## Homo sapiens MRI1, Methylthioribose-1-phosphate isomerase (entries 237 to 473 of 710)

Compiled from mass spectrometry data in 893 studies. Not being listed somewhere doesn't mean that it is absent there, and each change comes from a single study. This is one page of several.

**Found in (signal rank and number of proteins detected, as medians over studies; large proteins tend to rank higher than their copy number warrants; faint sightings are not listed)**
A549 cells (Homo sapiens with Influenza B virus) | #2200 of 5300 (1 study)
lung | #2300 of 5800 (5 studies, 1800 to 2500)
cartilage chondrocytes | #1700 of 3100 (1 study)
prostate cancer cells | #2800 of 8400 (2 studies, 2100 to 3400)
SW1463 cells | #2800 of 8600 (1 study)
LS174T cells | #2100 of 4700 (2 studies, 1500 to 2700)
activated CD4+ T cells | #1800 of 3400 (1 study)
bronchial epithelial cells | #2100 of 4600 (2 studies, 1800 to 2300)
T-ALL cells | #2700 of 7500 (1 study)
KG-1a cells | #2400 of 6000 (1 study)
MCF7 and T47D cells | #2700 of 7400 (1 study)
BT12 cells | #1500 of 2400 (1 study)
pericytes | #2500 of 6500 (1 study)
endothelial colony forming cells | #2800 of 8300 (1 study)
Caco-2 cells | #2200 of 5200 (5 studies, 1300 to 3600)
ALL-SIL cells | #1800 of 3300 (1 study)
PSN1 cells | #2900 of 8900 (1 study)
exocrine pancreas parenchyma | #1500 of 2500 (1 study)
pancreas | #2500 of 6200 (3 studies, 2300 to 3000)
NB1 cells | #2900 of 8300 (2 studies, 2700 to 3000)
right atrium | #2300 of 5200 (2 studies, 2200 to 2400)
H4 cells | #2200 of 5100 (1 study)
kidney tubulointerstitium | #2600 of 6800 (1 study)
LPS141 cells | #2600 of 6600 (1 study)
skeletal muscle myotubes | #1800 of 3300 (1 study)
293T cells | #2300 of 5400 (2 studies, 1600 to 3000)
pluripotent stem cell-derived neurons | #2000 of 4100 (1 study)
A549 cells | #2700 of 7100 (20 studies, middle half 2200 to 3000)
SD-1 cells | #2400 of 5700 (1 study)
DU145 cells | #2500 of 6200 (2 studies, 2400 to 2700)
colon | #2200 of 4600 (4 studies, 1500 to 3200)
retinal pigment epithelium | #2700 of 7100 (1 study)
UT-7 cells | #2500 of 5900 (1 study)
colorectal adenoma | #2300 of 5200 (2 studies, 1900 to 2800)
pancreatic tumor | #2900 of 8200 (2 studies, 2400 to 3400)
NCI-H292 cells | #2500 of 6000 (1 study)
HFFF2 cells | #2600 of 6700 (1 study)
MOLT-16 cells | #1900 of 3400 (1 study)
cardiac endothelial cells | #3000 of 8400 (1 study)
MCF7-TR cells | #1800 of 3100 (1 study)
bone marrow leukemic blasts | #1500 of 2200 (1 study)
midbrain organoids | #2600 of 6300 (1 study)
OCI-Ly1 cells | #2900 of 7900 (1 study)
WM239A cells | #2700 of 7200 (1 study)
SaOS-2 cells | #2700 of 7000 (1 study)
iPSC-derived endothelial cells | #2700 of 6700 (1 study)
kidney | #2100 of 4200 (4 studies, 1500 to 3000)
KM12SM cells | #2700 of 6700 (1 study)
MRC-5 cells | #2200 of 4700 (2 studies, 1800 to 2700)
NB4 cells | #2500 of 6000 (1 study)
synovial membrane | #2700 of 7000 (1 study)
HUVEC | #2800 of 7500 (4 studies, 1700 to 3400)
SF188 cells | #1700 of 2800 (1 study)
HCCLM3 cells | #2500 of 5800 (1 study)
endothelial cells | #2200 of 4300 (1 study)
colon organoids | #2400 of 5400 (2 studies, 1900 to 2900)
AC16 cells | #2700 of 6500 (2 studies, 2300 to 3000)
heart | #1700 of 2800 (1 study)
HepG2 cells | #2800 of 7000 (16 studies, middle half 2400 to 3500)
keratinocytes | #2200 of 4200 (4 studies, 1400 to 2600)
brain microvascular endothelial cells | #2300 of 4900 (5 studies, 1900 to 5200)
THP-1 macrophages | #2500 of 5500 (5 studies, 2000 to 3600)
acute myeloid leukemia cells | #2200 of 4300 (1 study)
pericytes (Homo sapiens with Severe acute respiratory syndrome coronavirus 2) | #2700 of 6500 (1 study)
pericytes (Homo sapiens with Human immunodeficiency virus 1 with Severe acute respiratory syndrome coronavirus 2) | #2700 of 6500 (1 study)
293T cells (Homo sapiens with Severe acute respiratory syndrome coronavirus 2) | #2900 of 7600 (1 study)
PEER cells | #2000 of 3400 (1 study)
microglia | #2900 of 7200 (1 study)
MRC-5 cells (Homo sapiens with Simian adenovirus Y25 with Severe acute respiratory syndrome coronavirus 2) | #2600 of 5900 (1 study)
dermal lymphatic endothelial cells | #2300 of 4600 (1 study)
mobilized peripheral blood CD34+ cells | #3100 of 8300 (1 study)
left atrium | #2500 of 5300 (1 study)
CaOV3 cells | #2400 of 5000 (1 study)
Ewing sarcoma cells | #2900 of 7300 (1 study)
neutrophils | #2000 of 3200 (3 studies, 1800 to 2000)
U251 cells | #2800 of 6600 (2 studies)
HPAF-II cells | #2400 of 4900 (1 study)
peripheral blood mononuclear cells | #2700 of 6100 (4 studies, 2300 to 3500)
prostate cancer organoids | #2900 of 7100 (1 study)
heart left ventricle | #2800 of 6800 (2 studies, 2500 to 3200)
A431 cells | #3100 of 8000 (2 studies, 2500 to 3700)
liver | #2400 of 4800 (16 studies, middle half 1800 to 2600)
breast | #2800 of 6600 (2 studies, 2200 to 3400)
naive T cells | #2600 of 5400 (1 study)
AML cells | #2600 of 5700 (3 studies, 2500 to 2800)
chronic lymphocytic leukemia cells | #2000 of 3400 (2 studies, 1900 to 2100)
LOUCY cells | #2100 of 3600 (1 study)
MM.1S cells | #2700 of 5900 (7 studies, 1100 to 3700)
ovarian carcinoma | #2300 of 4400 (1 study)
Caco-2 cells (Homo sapiens with Severe acute respiratory syndrome coronavirus 2) | #2500 of 5100 (4 studies, 2100 to 3600)
cancer-associated fibroblasts | #2900 of 6700 (2 studies, 2500 to 3200)
low-density neutrophils | #2000 of 3200 (1 study)
intestinal organoid monolayers (Homo sapiens with microbial community) | #2800 of 6300 (1 study)
SK-HEP-1 cells | #2100 of 3600 (1 study)
pancreatic duct-like organoids | #2500 of 5200 (2 studies, 2400 to 2600)
synovial fibroblasts | #2700 of 6000 (1 study)
bone marrow plasma cells | #2500 of 4900 (2 studies, 2300 to 2600)
hematopoietic stem cells | #2100 of 3500 (1 study)
HFFF-TERT fibroblasts (Homo sapiens with human cytomegalovirus) | #2700 of 5800 (1 study)
Hs 578T cells | #2600 of 5500 (1 study)
white matter | #2100 of 3600 (3 studies, 1800 to 3500)
T2 cells | #2400 of 4700 (1 study)
HPB-ALL cells | #2000 of 3200 (1 study)
MO3.13 cells | #2000 of 3200 (1 study)
coronary artery smooth muscle cells | #2200 of 3800 (1 study)
BT-20 cells | #2800 of 6000 (2 studies, 1600 to 4000)
NCI-H23 cells | #2600 of 5400 (2 studies, 1500 to 3800)
liver endothelial cells | #3300 of 8400 (1 study)
iPSC-derived microglia | #2900 of 6500 (1 study)
RCC4 cells | #2900 of 6300 (1 study)
aortic valve | #2200 of 3800 (1 study)
monocyte-derived macrophages | #2700 of 5800 (4 studies, 2400 to 4200)
esophagus | #2800 of 5800 (3 studies, 2000 to 2800)
blood neutrophils | #2300 of 4100 (5 studies, 2000 to 2400)
iPSC-derived retinal pigment epithelium | #3100 of 7600 (1 study)
kidney cortex | #2500 of 4600 (2 studies, 2100 to 2900)
3D bone model | #2100 of 3300 (1 study)
medulloblastoma | #3200 of 7700 (2 studies, 2700 to 3600)
lung endothelial cells | #3300 of 8500 (1 study)
HFF-1 cells | #2500 of 4700 (4 studies, 2100 to 3200)
SK-MEL-239 cells | #2500 of 4700 (1 study)
monocyte-derived mature dendritic cells (Homo sapiens with Human alphaherpesvirus 1) | #2300 of 3900 (1 study)
brainstem | #2300 of 4000 (1 study)
UPMM2 cells | #2000 of 3000 (1 study)
substantia nigra | #2700 of 5200 (1 study)
induced pluripotent stem cells | #3300 of 7800 (11 studies, middle half 2900 to 4100)
UPMM3 cells | #2100 of 3200 (1 study)
left ventricle | #2800 of 5600 (4 studies, 2300 to 3900)
brain | #2500 of 4500 (4 studies, 1800 to 3600)
jejunal enterocytes | #2900 of 6200 (1 study)
VCaP cells | #2900 of 6300 (2 studies, 2600 to 3300)
myocardium | #2900 of 6000 (1 study)
H1792 cells | #2000 of 2900 (1 study)
peripheral blood AML blasts | #2800 of 5500 (1 study)
platelets | #2300 of 3800 (2 studies, 2200 to 2400)
EA.hy926 cells | #3300 of 7900 (2 studies, 2800 to 3800)
low-grade serous ovarian cancer cells | #2200 of 3400 (1 study)
lung microvascular endothelial cells | #2500 of 4600 (1 study)
peripheral blood leukemia cells | #2800 of 5600 (3 studies)
RPE1 cells | #2700 of 5100 (2 studies, 2300 to 3000)
internal thoracic artery endothelial cells | #2100 of 3000 (1 study)
blood outgrowth endothelial cells | #3400 of 8300 (1 study)
urothelial cells | #3300 of 7500 (1 study)
colon mucosa | #2300 of 3700 (4 studies, 1700 to 3300)
NT2-D1 cells | #2600 of 4800 (1 study)
aortic endothelial cells | #3500 of 8600 (1 study)
granulosa cells | #2900 of 5700 (1 study)
soleus muscle | #2300 of 3600 (1 study)
SK-MEL-2 cells | #3100 of 6600 (1 study)
transplanted colon organoids | #3100 of 6700 (1 study)
A549 cells (Homo sapiens with Human adenovirus C serotype 5) | #2800 of 5600 (1 study)
hepatocyte spheroids | #2200 of 3200 (1 study)
hTERT RPE-1 cells | #3200 of 7100 (3 studies, 2500 to 3300)
Panc 10.05 cells | #2800 of 5500 (1 study)
MOLT-4 cells | #2800 of 5600 (2 studies, 2600 to 3100)
coronary artery endothelial cells | #2600 of 4800 (2 studies, 2100 to 3200)
D283 Med cells | #3700 of 9600 (1 study)
colon goblet cells | #3100 of 6800 (1 study)
iPSC-derived neural cells | #3500 of 8300 (1 study)
OCI-AML3 cells | #3000 of 6000 (1 study)
nasal epithelium ALI culture | #2500 of 4300 (1 study)
iPSC-derived midbrain dopaminergic neurons | #3200 of 6800 (2 studies, 2200 to 4100)
hESC-derived organoids | #3200 of 7200 (1 study)
olfactory bulb | #2200 of 3300 (1 study)
stem cell-derived islets | #2600 of 4700 (1 study)
sperm | #2700 of 5000 (3 studies, 1600 to 3000)
BE(2)-C cells | #2800 of 5400 (2 studies, 2300 to 3400)
perirhinal cortex | #2700 of 4900 (1 study)
AMO-1 cells | #2800 of 5300 (1 study)
macrophages | #2300 of 3600 (2 studies, 2200 to 2400)
SW48 cells | #2200 of 3400 (1 study)
high-grade glioma | #2300 of 3500 (2 studies, 1300 to 3200)
A549-hACE2 cells (Homo sapiens with Severe acute respiratory syndrome coronavirus 2) | #3200 of 6700 (1 study)
A431/CCKBR cells | #2300 of 3500 (1 study)
JHOC-5 cells | #3200 of 6900 (2 studies, 2700 to 3700)
skin fibroblasts | #2600 of 4400 (7 studies, 1100 to 3700)
induced regulatory T cells | #2300 of 3500 (1 study)
ovarian clear cell carcinoma cells | #3000 of 6100 (1 study)
A549-hACE2 cells | #3200 of 6700 (1 study)
osteosarcoma cells | #3300 of 7100 (1 study)
hCMEC/D3 cells | #2900 of 5500 (2 studies, 2200 to 3600)
Flp-In T-REx 293 cells | #3600 of 8300 (1 study)
AML blasts | #3000 of 5800 (2 studies, 2600 to 3300)
urothelial cells (Homo sapiens with BK polyomavirus) | #3400 of 7500 (1 study)
TT cells | #3500 of 8100 (1 study)
colorectal cancer organoids | #3100 of 6300 (2 studies, 3100 to 3200)
CA1 region of hippocampus | #2900 of 5300 (1 study)
blood platelets | #2400 of 3700 (2 studies, 2200 to 2600)
EGI-1 cells | #3000 of 5800 (1 study)
trophectoderm-like cells | #3700 of 8600 (1 study)
bone marrow mesenchymal stromal cells | #3000 of 5800 (1 study)
gastric cancer cell lines | #3500 of 7500 (1 study)
BxPC-3 cells | #2300 of 3400 (2 studies)
HCT116 cells | #3300 of 6700 (17 studies, middle half 2600 to 3800)
umbilical vein endothelial cells | #3100 of 5900 (3 studies, 1500 to 3500)
urinary bladder | #2700 of 4600 (1 study)
stratum corneum | #2400 of 3500 (1 study)
HFFF2 cells (Homo sapiens with Human betaherpesvirus 5) | #3300 of 6800 (1 study)
hippocampus | #2800 of 5000 (2 studies)
subcutaneous adipose tissue | #2800 of 4800 (2 studies, 2200 to 3400)
Ramos cells | #3300 of 6700 (2 studies)
nasal epithelium ALI culture (Homo sapiens with Severe acute respiratory syndrome coronavirus 2) | #2600 of 4300 (1 study)
U2OS cells | #3400 of 7000 (10 studies, middle half 3200 to 3700)
A549-ACE2 cells (Homo sapiens with Severe acute respiratory syndrome-related coronavirus) | #3000 of 5700 (1 study)
kidney endothelial cells | #3700 of 8500 (1 study)
KYSE-270 cells | #3700 of 8300 (1 study)
medulloblastoma tumor | #3700 of 8300 (1 study)
iPSC-derived cardiac cells | #3400 of 6800 (1 study)
prefrontal cortex | #3800 of 8500 (1 study)
ACHN cells | #2400 of 3400 (1 study)
liver spheroids | #3100 of 5900 (1 study)
gingival fibroblasts (Homo sapiens with Human alphaherpesvirus 1) | #3000 of 5200 (1 study)
HUVEC-CS cells | #3200 of 5900 (1 study)
HepAD38 cells | #2700 of 4400 (1 study)
LNCaP cells | #3300 of 6300 (5 studies, 2000 to 4600)
A549 cells (Homo sapiens with Severe acute respiratory syndrome coronavirus 2) | #3200 of 6000 (2 studies, 2100 to 4200)
meibomian gland carcinoma cells | #2500 of 3800 (1 study)
neural stem cells | #3800 of 8400 (2 studies, 3400 to 4200)
glioblastoma cells | #3500 of 7200 (3 studies, 2500 to 4200)
kidney tubular epithelial cells | #4000 of 9200 (1 study)
dermal fibroblasts | #3100 of 5700 (5 studies, 1500 to 3300)
brain endothelial cells | #3900 of 8500 (1 study)
liver metastasis | #3500 of 7000 (1 study)
MEG-01 cells | #3600 of 7300 (2 studies, 3000 to 4200)
oral squamous cell carcinoma | #2800 of 4600 (1 study)
cultured adipocytes | #3300 of 6000 (1 study)
SW1990 cells | #3500 of 7000 (1 study)
limbal epithelial stem cells | #2700 of 4100 (1 study)
iPSC-derived astrocytes | #3500 of 6900 (3 studies, 1400 to 3900)
cardiac organoids | #3400 of 6600 (1 study)
dental pulp stem cells | #2800 of 4400 (1 study)
MDA-MB-231 cells | #3300 of 5900 (17 studies, middle half 2400 to 3700)
Huh7 cells (Homo sapiens with Severe acute respiratory syndrome coronavirus 2) | #3300 of 5900 (2 studies, 2500 to 4100)
pancreatic cancer cells | #3600 of 7000 (2 studies)
monocyte-derived mature dendritic cells | #2600 of 3800 (1 study)
SK-N-BE(2)-C cells | #2900 of 4700 (1 study)
Huh7 cells (Homo sapiens with SARS coronavirus) | #3400 of 6500 (1 study)